scpB (Segregation and condensation protein B), Staphylococcus aureus

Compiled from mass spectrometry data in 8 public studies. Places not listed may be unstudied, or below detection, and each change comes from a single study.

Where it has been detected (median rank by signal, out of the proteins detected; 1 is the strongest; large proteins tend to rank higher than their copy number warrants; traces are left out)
cultured cells; rank 1100 of 1600 (6 studies, 880 to 1200)

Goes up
monensin-resistant mutant 2 vs susceptible parent strain, in Staphylococcus aureus USA300 JE2 strains grown in Mueller-Hinton broth: 1.4× (n=2)
monensin-resistant mutant 3 vs susceptible parent strain, in Staphylococcus aureus USA300 JE2 strains grown in Mueller-Hinton broth: 1.5× (n=2)
monensin-resistant mutant 4 vs susceptible parent strain, in Staphylococcus aureus USA300 JE2 strains grown in Mueller-Hinton broth: 1.4× (n=2)
growth on bovine serum vs growth on BHI, in Staphylococcus aureus JE2 (MRSA) cultures grown on agar: 2.5× (n=5)

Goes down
3.13 µM I16 vs DMSO, exponential phase, in Staphylococcus aureus NCTC 8325 cultures in exponential growth phase: 1.6× (n=3)
6 µM L15 (5 h) vs DMSO, in Staphylococcus aureus USA300 Lac (JE2) cells: 1.6× (n=4)
growth in milk vs growth on bovine serum, in Staphylococcus aureus JE2 (MRSA) cultures grown on agar: 1.9× (n=5)